== C14H10.3 (Pyridoxal-dependent decarboxylase domain-containing protein 1), Caenorhabditis elegans [B1Q254] ==

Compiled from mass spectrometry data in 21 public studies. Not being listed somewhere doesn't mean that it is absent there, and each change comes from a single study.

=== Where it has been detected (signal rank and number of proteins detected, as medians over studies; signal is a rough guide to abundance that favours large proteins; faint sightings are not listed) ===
- young adult	no. 840 of 5200 (2 studies, 480 to 1200)
- larva	no. 820 of 3300 (1 study)
- dauer larva	no. 1100 of 3100 (1 study)
- whole animal	no. 1500 of 4700 (4 studies, 1100 to 1800)
- whole organism	no. 1500 of 4100 (4 studies, 1100 to 2300)
- whole body	no. 1900 of 5100 (5 studies, 1200 to 3200)
- L4 larva	no. 1200 of 1700 (1 study)
- intestine	no. 1500 of 2200 (1 study)

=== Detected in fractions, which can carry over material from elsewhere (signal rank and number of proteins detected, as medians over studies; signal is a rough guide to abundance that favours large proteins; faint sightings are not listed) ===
- whole animal, insoluble fraction	no. 1100 of 3900 (1 study)

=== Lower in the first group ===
- insoluble protein aggregates from Caenorhabditis elegans; day 6 vs day 0, wild type: 1.7× (n=3)
- soluble fraction of lysate from non-synchronized hsp-17 deletion Caenorhabditis elegans heated at 37 °C; added Sip1 vs no added chaperone: 1.9× (n=4)
- whole adult C. elegans worms; day 5 vs day 1 of adulthood, wild type: 1.6× (n=4)
- whole 4-day-old adult Caenorhabditis elegans EG1285 unc-47p::GFP GABAergic reporter worms; 200 µg/mL silica nanoparticles vs water mock control: 2.3× (n=6)

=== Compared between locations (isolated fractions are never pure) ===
- Caenorhabditis elegans; gonad vs intestine, single-worm tissue: 9.5× lower (n=6)
- Caenorhabditis elegans; gonad vs intestine, tissue pooled from five worms: 4.4× lower (n=4)